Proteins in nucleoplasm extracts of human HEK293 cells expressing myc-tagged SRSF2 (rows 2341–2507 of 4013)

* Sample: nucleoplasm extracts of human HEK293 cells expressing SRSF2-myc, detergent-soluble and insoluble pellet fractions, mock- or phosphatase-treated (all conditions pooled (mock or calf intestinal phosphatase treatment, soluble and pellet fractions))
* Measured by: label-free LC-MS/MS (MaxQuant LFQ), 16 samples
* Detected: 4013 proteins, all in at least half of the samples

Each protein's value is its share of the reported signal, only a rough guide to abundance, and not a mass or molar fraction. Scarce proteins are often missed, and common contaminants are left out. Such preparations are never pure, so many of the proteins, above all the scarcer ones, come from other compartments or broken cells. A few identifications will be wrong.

* BMI1 (Polycomb complex protein BMI-1) [52 ppm, known location: nucleus and cytoplasm]
* HERC2 (E3 ubiquitin-protein ligase HERC2) [52 ppm, known location: cytoplasm and cytoskeleton]
* TBC1D32 (Protein broad-minded) [52 ppm, known location: cytoplasm and cell projection]
* IPO4 (Importin-4) [52 ppm, known location: cytoplasm and nucleus]
* TMED7/TICAM2 (Transmembrane emp24 domain-containing protein 7) [52 ppm, known location: endoplasmic reticulum and Golgi]
* JUP (Junction plakoglobin) [52 ppm, known location: cell junction and adherens junction]
* CLGN (Calmegin) [52 ppm, known location: endoplasmic reticulum]
* GLI3 (Transcriptional activator GLI3) [51 ppm, known location: nucleus and cytoplasm]
* SUPT20H (Transcription factor SPT20 homolog) [51 ppm, known location: nucleus]
* STIM1 (Stromal interaction molecule 1) [51 ppm, known location: cell membrane and endoplasmic reticulum]
* ERI3 (ERI1 exoribonuclease 3) [51 ppm]
* ABHD11 (sn-1-specific diacylglycerol lipase ABHD11) [51 ppm, known location: mitochondrion]
* RABGGTB (Geranylgeranyl transferase type-2 subunit beta) [51 ppm]
* GLG1 (Golgi apparatus protein 1) [51 ppm, known location: Golgi and cytoplasm]
* SNTB2 (Beta-2-syntrophin) [51 ppm, known location: membrane and cytoplasmic vesicle]
* ERGIC1 (Endoplasmic reticulum-Golgi intermediate compartment protein 1) [51 ppm, known location: endoplasmic reticulum and Golgi]
* PKP2 (Plakophilin-2) [51 ppm, known location: nucleus and cell junction]
* METTL17 (Ribosome assembly protein METTL17, mitochondrial) [51 ppm, known location: mitochondrion]
* SCCPDH (Saccharopine dehydrogenase-like oxidoreductase) [51 ppm]
* BLVRB (Flavin reductase (NADPH)) [51 ppm, known location: cytoplasm]
* PDCD11 (Protein RRP5 homolog) [51 ppm, known location: nucleus and nucleolus]
* KIF20B (Kinesin-like protein KIF20B) [51 ppm, known location: nucleus and cytoplasm]
* PPID (Peptidyl-prolyl cis-trans isomerase D) [51 ppm, known location: cytoplasm and nucleus]
* PPAT (Amidophosphoribosyltransferase) [51 ppm]
* GPT2 (Alanine aminotransferase 2) [51 ppm]
* MRPL17 (Large ribosomal subunit protein bL17m) [51 ppm, known location: mitochondrion]
* MICU2 (Calcium uptake protein 2, mitochondrial) [51 ppm, known location: mitochondrion]
* THYN1 (Thymocyte nuclear protein 1) [51 ppm, known location: nucleus]
* MAPK3 (Mitogen-activated protein kinase 3) [51 ppm, known location: cytoplasm and nucleus]
* UBE4A (Ubiquitin conjugation factor E4 A) [50 ppm, known location: cytoplasm]
* ABLIM1 (Actin-binding LIM protein 1) [50 ppm, known location: cytoplasm and cytoskeleton]
* ITSN2 (Intersectin-2) [50 ppm, known location: cytoplasm]
* NOA1 (Nitric oxide-associated protein 1) [50 ppm, known location: mitochondrion]
* NDUFA13 (NADH dehydrogenase [ubiquinone] 1 alpha subcomplex subunit 13) [50 ppm, known location: mitochondrion and nucleus]
* BCAT2 (Branched-chain-amino-acid aminotransferase, mitochondrial) [50 ppm, known location: mitochondrion]
* NAPG (Gamma-soluble NSF attachment protein) [50 ppm, known location: membrane and Golgi]
* ASCC3 (Activating signal cointegrator 1 complex subunit 3) [50 ppm, known location: nucleus and cytoplasm]
* KAT8 (Histone acetyltransferase KAT8) [50 ppm, known location: nucleus and chromosome]
* MNAT1 (CDK-activating kinase assembly factor MAT1) [50 ppm, known location: nucleus]
* SIGMAR1 (Sigma non-opioid intracellular receptor 1) [50 ppm, known location: nucleus and cytoplasmic vesicle]
* BYSL (Bystin) [50 ppm, known location: cytoplasm and nucleus]
* ARL8A (ADP-ribosylation factor-like protein 8A) [50 ppm, known location: late endosome membrane and lysosome]
* AUP1 (Lipid droplet-regulating VLDL assembly factor AUP1) [50 ppm, known location: endoplasmic reticulum and lipid droplet]
* KIF22 (Kinesin-like protein KIF22) [50 ppm, known location: nucleus and cytoplasm]
* ADSL (Adenylosuccinate lyase) [50 ppm]
* UBA3 (NEDD8-activating enzyme E1 catalytic subunit) [50 ppm]
* TRIM25 (E3 ubiquitin/ISG15 ligase TRIM25) [50 ppm, known location: cytoplasm and stress granule]
* ADRM1 (Proteasomal ubiquitin receptor ADRM1) [50 ppm, known location: cytoplasm and nucleus]
* ATRIP (ATR-interacting protein) [50 ppm, known location: nucleus]
* ELMO2 (Engulfment and cell motility protein 2) [49 ppm, known location: cytoplasm and cytosol]
* RPP40 (Ribonuclease P protein subunit p40) [49 ppm, known location: nucleus and nucleolus]
* KLC1 (Kinesin light chain 1) [49 ppm, known location: cell projection and growth cone]
* XPNPEP1 (Xaa-Pro aminopeptidase 1) [49 ppm, known location: cytoplasm and cytosol]
* MGA (MAX gene-associated protein) [49 ppm, known location: nucleus]
* ERCC2 (General transcription and DNA repair factor IIH helicase subunit XPD) [49 ppm, known location: nucleus and cytoplasm]
* CUL3 (Cullin-3) [49 ppm, known location: nucleus and Golgi]
* BOP1 (Ribosome biogenesis protein BOP1) [49 ppm, known location: nucleus and nucleolus]
* CEP170 (Centrosomal protein of 170 kDa) [49 ppm, known location: cytoplasm and cytoskeleton]
* FDX1 (Adrenodoxin, mitochondrial) [49 ppm, known location: mitochondrion]
* MED17 (Mediator of RNA polymerase II transcription subunit 17) [49 ppm, known location: nucleus]
* CARS2 (Probable cysteine--tRNA ligase, mitochondrial) [49 ppm, known location: mitochondrion]
* RFX5 (DNA-binding protein RFX5) [49 ppm, known location: nucleus]
* APOL2 (Apolipoprotein L2) [49 ppm, known location: cytoplasm]
* INTS1 (Integrator complex subunit 1) [49 ppm, known location: nucleus]
* PTCD1 (Pentatricopeptide repeat-containing protein 1, mitochondrial) [49 ppm, known location: mitochondrion]
* UBXN4 (UBX domain-containing protein 4) [49 ppm, known location: endoplasmic reticulum and nucleus]
* ZC3HAV1 (Zinc finger CCCH-type antiviral protein 1) [49 ppm, known location: cytoplasm and nucleus]
* PALM2AKAP2 (PALM2-AKAP2 fusion protein) [49 ppm, known location: apical cell membrane]
* GSTZ1 (Maleylacetoacetate isomerase) [49 ppm, known location: cytoplasm]
* USP5 (Ubiquitin carboxyl-terminal hydrolase 5) [49 ppm, known location: cytoplasm and stress granule]
* FAF1 (FAS-associated factor 1) [49 ppm, known location: nucleus]
* NUMBL (Numb-like protein) [49 ppm, known location: cytoplasm]
* DSP (Desmoplakin) [49 ppm, known location: cell junction and desmosome]
* GLYR1 (Cytokine-like nuclear factor N-PAC) [49 ppm, known location: nucleus and chromosome]
* MPP1 (55 kDa erythrocyte membrane protein) [49 ppm, known location: cell membrane and cell projection]
* BAZ1B (Tyrosine-protein kinase BAZ1B) [49 ppm, known location: nucleus]
* LASP1 (LIM and SH3 domain protein 1) [49 ppm, known location: cytoplasm and cell cortex]
* ACSL4 (Long-chain-fatty-acid--CoA ligase 4) [49 ppm, known location: mitochondrion and peroxisome]
* MAP7D3 (MAP7 domain-containing protein 3) [49 ppm, known location: cytoplasm and cytoskeleton]
* AKAP17A (A-kinase anchor protein 17A) [49 ppm, known location: nucleus]
* ZBTB33 (Transcriptional regulator Kaiso) [48 ppm, known location: nucleus and cytoplasm]
* BPNT1 (3'(2'),5'-bisphosphate nucleotidase 1) [48 ppm]
* MRPS33 (Small ribosomal subunit protein mS33) [48 ppm, known location: mitochondrion]
* LSS (Lanosterol synthase) [48 ppm, known location: endoplasmic reticulum]
* LPCAT1 (Lysophosphatidylcholine acyltransferase 1) [48 ppm, known location: endoplasmic reticulum and Golgi]
* PRIM2 (DNA primase large subunit) [48 ppm]
* POLE (DNA polymerase epsilon catalytic subunit A) [48 ppm, known location: nucleus]
* NAF1 (H/ACA ribonucleoprotein complex non-core subunit NAF1) [48 ppm, known location: cytoplasm and nucleus]
* UBFD1 (Ubiquitin domain-containing protein UBFD1) [48 ppm]
* MIDEAS (Mitotic deacetylase-associated SANT domain protein) [48 ppm, known location: nucleus]
* GOT2 (Aspartate aminotransferase, mitochondrial) [48 ppm, known location: mitochondrion and cell membrane]
* LTV1 (Protein LTV1 homolog) [48 ppm, known location: cytoplasm]
* STAM (Signal transducing adapter molecule 1) [48 ppm, known location: cytoplasm and early endosome membrane]
* FLOT2 (Flotillin-2) [48 ppm, known location: cell membrane and membrane]
* KDM2B (Lysine-specific demethylase 2B) [48 ppm, known location: nucleus and nucleolus]
* CCDC134 (Coiled-coil domain-containing protein 134) [48 ppm, known location: endoplasmic reticulum and secreted]
* ROCK2 (Rho-associated protein kinase 2) [48 ppm, known location: cytoplasm and cell membrane]
* ZNF644 (Zinc finger protein 644) [48 ppm, known location: nucleus]
* LENG8 (Leukocyte receptor cluster member 8) [48 ppm]
* BLOC1S1 (Biogenesis of lysosome-related organelles complex 1 subunit 1) [48 ppm, known location: mitochondrion and cytoplasm]
* CAPZA2 (F-actin-capping protein subunit alpha-2) [48 ppm]
* TJP1 (Tight junction protein 1) [48 ppm, known location: cell membrane and cell junction]
* NUP205 (Nuclear pore complex protein Nup205) [48 ppm, known location: nucleus and nuclear pore complex]
* GNPNAT1 (Glucosamine 6-phosphate N-acetyltransferase) [47 ppm, known location: Golgi and endosome membrane]
* ILVBL (2-hydroxyacyl-CoA lyase 2) [47 ppm, known location: endoplasmic reticulum]
* METTL14 (N(6)-adenosine-methyltransferase non-catalytic subunit METTL14) [47 ppm, known location: nucleus]
* SRFBP1 (Serum response factor-binding protein 1) [47 ppm, known location: cytoplasm and perinuclear region]
* EIF4EBP1 (Eukaryotic translation initiation factor 4E-binding protein 1) [47 ppm, known location: cytoplasm and nucleus]
* CLASP2 (CLIP-associating protein 2) [47 ppm, known location: cytoplasm and cytoskeleton]
* CA8 (Carbonic anhydrase-related protein) [47 ppm]
* TSNAX (Translin-associated protein X) [47 ppm, known location: cytoplasm and perinuclear region]
* ATXN10 (Ataxin-10) [47 ppm, known location: cytoplasm and perinuclear region]
* ANKFY1 (Rabankyrin-5) [47 ppm, known location: cytoplasm and endosome membrane]
* QRSL1 (Glutamyl-tRNA(Gln) amidotransferase subunit A, mitochondrial) [47 ppm, known location: mitochondrion]
* FHL1 (Four and a half LIM domains protein 1) [47 ppm, known location: cytoplasm and nucleus]
* SLC35F6 (Solute carrier family 35 member F6) [47 ppm, known location: mitochondrion and lysosome]
* ACTR1B (Beta-centractin) [47 ppm, known location: cytoplasm and cytoskeleton]
* SLTM (SAFB-like transcription modulator) [47 ppm, known location: nucleus]
* OVCA2 (Esterase OVCA2) [47 ppm]
* NDUFB3 (NADH dehydrogenase [ubiquinone] 1 beta subcomplex subunit 3) [47 ppm, known location: mitochondrion]
* STRBP (Spermatid perinuclear RNA-binding protein) [47 ppm, known location: cytoplasm]
* GYS1 (Glycogen [starch] synthase, muscle) [47 ppm]
* UPF2 (Regulator of nonsense transcripts 2) [47 ppm, known location: cytoplasm and perinuclear region]
* ZNHIT1 (Zinc finger HIT domain-containing protein 1) [47 ppm, known location: nucleus]
* INTS12 (Integrator complex subunit 12) [47 ppm, known location: nucleus]
* MRPL21 (Large ribosomal subunit protein bL21m) [47 ppm, known location: mitochondrion]
* CBX4 (E3 SUMO-protein ligase CBX4) [47 ppm, known location: nucleus]
* CDK2 (Cyclin-dependent kinase 2) [47 ppm, known location: cytoplasm and cytoskeleton]
* GIPC1 (PDZ domain-containing protein GIPC1) [47 ppm, known location: cytoplasm and membrane]
* VPS18 (Vacuolar protein sorting-associated protein 18 homolog) [47 ppm, known location: late endosome membrane and lysosome]
* CRIPT (Cysteine-rich PDZ-binding protein) [47 ppm, known location: cytoplasm and synapse]
* MRTO4 (mRNA turnover protein 4 homolog) [47 ppm, known location: nucleus and nucleolus]
* TRUB1 (Pseudouridylate synthase TRUB1) [47 ppm, known location: nucleus and cytoplasm]
* COPG2 (Coatomer subunit gamma-2) [47 ppm, known location: cytoplasm and cytosol]
* GGCT (Gamma-glutamylcyclotransferase) [47 ppm]
* COIL (Coilin) [47 ppm, known location: nucleus and cajal body]
* HDDC2 (5'-deoxynucleotidase HDDC2) [47 ppm]
* YAF2 (YY1-associated factor 2) [47 ppm, known location: nucleus]
* RBM12 (RNA-binding protein 12) [46 ppm, known location: nucleus]
* POGZ (Pogo transposable element with ZNF domain) [46 ppm, known location: nucleus and chromosome]
* PHAX (Phosphorylated adapter RNA export protein) [46 ppm, known location: nucleus and nucleoplasm]
* SMARCA2 (SWI/SNF-related matrix-associated actin-dependent regulator of chromatin subfamily A member 2) [46 ppm, known location: nucleus]
* ZFC3H1 (Zinc finger C3H1 domain-containing protein) [46 ppm, known location: nucleus]
* EXOC8 (Exocyst complex component 8) [46 ppm, known location: cytoplasm and perinuclear region]
* STRN4 (Striatin-4) [46 ppm, known location: cytoplasm]
* TFAP4 (Transcription factor AP-4) [46 ppm, known location: nucleus]
* MTOR (Serine/threonine-protein kinase mTOR) [46 ppm, known location: lysosome and endoplasmic reticulum]
* P4HA2 (Prolyl 4-hydroxylase subunit alpha-2) [46 ppm, known location: endoplasmic reticulum]
* CDK4 (Cyclin-dependent kinase 4) [46 ppm, known location: cytoplasm and nucleus]
* GADD45GIP1 (Large ribosomal subunit protein mL64) [46 ppm, known location: mitochondrion and nucleus]
* GPRIN1 (G protein-regulated inducer of neurite outgrowth 1) [46 ppm, known location: cell membrane and cell projection]
* GFER (FAD-linked sulfhydryl oxidase ALR) [46 ppm, known location: mitochondrion and cytoplasm]
* NOL11 (Nucleolar protein 11) [46 ppm, known location: nucleus and nucleolus]
* CDCA5 (Sororin) [46 ppm, known location: nucleus and chromosome]
* PTGES2 (Prostaglandin E synthase 2) [46 ppm, known location: Golgi and cytoplasm]
* PPP6R3 (Serine/threonine-protein phosphatase 6 regulatory subunit 3) [46 ppm, known location: cytoplasm and nucleus]
* CTNNAL1 (Alpha-catulin) [46 ppm, known location: cytoplasm and cytoskeleton]
* HSPBP1 (Hsp70-binding protein 1) [46 ppm]
* ANKRD11 (Ankyrin repeat domain-containing protein 11) [46 ppm, known location: nucleus]
* MCCC1 (Methylcrotonoyl-CoA carboxylase subunit alpha, mitochondrial) [46 ppm, known location: mitochondrion]
* CIP2A (Protein CIP2A) [46 ppm, known location: cytoplasm and chromosome]
* NXF1 (Nuclear RNA export factor 1) [46 ppm, known location: nucleus and nucleoplasm]
* NSMCE1 (Non-structural maintenance of chromosomes element 1 homolog) [46 ppm, known location: nucleus and chromosome]
* METTL15 (12S rRNA N(4)-cytidine methyltransferase METTL15) [46 ppm, known location: mitochondrion]
* RRM2 (Ribonucleoside-diphosphate reductase subunit M2) [46 ppm, known location: cytoplasm and nucleus]
* PSME1 (Proteasome activator complex subunit 1) [46 ppm]
* RRP12 (RRP12-like protein) [45 ppm, known location: nucleus and nucleolus]